Positive-mode lipids in latex of Hevea pauciflora

Latex was tapped from seven-year-old Hevea pauciflora trees in a Hevea species collection in Indonesia. This wild relative of the rubber tree makes latex that is not used commercially. Lipids were extracted with chloroform and methanol and measured by reversed-phase LC-MS/MS in positive ion mode, which mainly captures neutral lipids, steryl glycosides, ceramides and galactolipids.

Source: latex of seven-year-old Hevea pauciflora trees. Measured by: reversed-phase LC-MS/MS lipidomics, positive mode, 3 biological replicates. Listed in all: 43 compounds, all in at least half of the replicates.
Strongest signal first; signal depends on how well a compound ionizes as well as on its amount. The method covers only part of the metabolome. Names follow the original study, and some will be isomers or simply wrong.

| rank | name | found in |
| --- | --- | --- |
| 1 | TG 18:1_18:1_18:2 | 3/3 |
| 2 | TG 18:1_18:2_18:2 | 3/3 |
| 3 | ASG 29:1;O;Hex;FA 18:0 | 3/3 |
| 4 | TG 18:0_18:1_18:2 | 3/3 |
| 5 | TG 18:2_18:2_18:2 | 3/3 |
| 6 | TG 20:0_18:1_18:2 | 3/3 |
| 7 | ASG 29:1;O;Hex;FA 20:0 | 3/3 |
| 8 | TG 16:0_18:2_18:2 | 3/3 |
| 9 | TG 16:0_18:1_18:2 | 3/3 |
| 10 | ASG 29:1;O;Hex;FA 18:2 | 3/3 |
| 11 | ASG 29:1;O;Hex;FA 18:1 | 3/3 |
| 12 | Cer 18:0;O3/24:0;O | 3/3 |
| 13 | ASG 29:1;O;Hex;FA 20:2 | 3/3 |
| 14 | TG 16:0_18:1_18:1 | 3/3 |
| 15 | TG 18:0_18:1_18:1 | 3/3 |
| 16 | TG 20:0_18:1_18:1 | 3/3 |
| 17 | Cer 18:1;O3/24:0;(2OH) | 3/3 |
| 18 | DG 18:0_18:2 | 3/3 |
| 19 | HexCer 18:1;O3/24:0;(2OH) | 3/3 |
| 20 | TG 18:2_18:2_18:3 | 3/3 |
| 21 | ASG 29:1;O;Hex;FA 22:2 | 3/3 |
| 22 | HexCer 18:2;O2/18:0;O | 3/3 |
| 23 | DG 18:1_18:2 | 3/3 |
| 24 | Cer 18:0;O3/25:0;(2OH) | 3/3 |
| 25 | DGDG 18:0_18:2 | 3/3 |
| 26 | Cer 18:0;O3/23:0;O | 3/3 |
| 27 | ASG 29:1;O;Hex;FA 20:4 | 3/3 |
| 28 | DG 18:0_18:1 | 3/3 |
| 29 | HexCer 18:2;O2/24:0;O | 3/3 |
| 30 | ASG 29:2;O;Hex;FA 18:2 | 3/3 |
| 31 | ASG 29:1;O;Hex;FA 18:3 | 3/3 |
| 32 | HexCer 18:1;O3/26:0;(2OH) | 3/3 |
| 33 | DGDG 18:1_18:2 | 3/3 |
| 34 | Cer 18:1;O3/23:0;(2OH) | 3/3 |
| 35 | DGDG 18:0_18:1 | 3/3 |
| 36 | HexCer 18:1;O3/23:0;(2OH) | 3/3 |
| 37 | HexCer 18:1;O3/25:0;(2OH) | 3/3 |
| 38 | Cer 18:1;O3/22:0;(2OH) | 2/3 |
| 39 | HexCer 18:2;O2/16:0;O | 3/3 |
| 40 | HexCer 18:2;O2/20:0;O | 3/3 |
| 41 | ST 29:1;O | 3/3 |
| 42 | DGDG 18:2_18:2 | 3/3 |
| 43 | DGGA 18:2_18:2 | 3/3 |

Triacylglycerols and acylated hexosyl sitosterols are intermixed at the top of the list. A phytoceramide with a 24-carbon hydroxylated acyl chain is the leading sphingolipid, which fits the trihydroxy-base ceramides common in plants.